**Chlamydomonas reinhardtii GPX5, Glutathione peroxidase-like peroxiredoxin GPX5**

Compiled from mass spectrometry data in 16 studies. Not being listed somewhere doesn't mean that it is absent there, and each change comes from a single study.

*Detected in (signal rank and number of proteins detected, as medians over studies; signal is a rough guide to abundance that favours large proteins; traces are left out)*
  cultured cells  #1000 of 2700 (16 studies, middle half 820 to 1200)

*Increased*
  very low CO2 (24 h) vs high CO2, in wild type, in Chlamydomonas reinhardtii CC-4349 cells grown photoautotrophically: 2.2× (n=6)
  very low CO2 (24 h) vs high CO2, in CP12 deletion mutant, in Chlamydomonas reinhardtii CC-4349 cells grown photoautotrophically: 2× (n=6)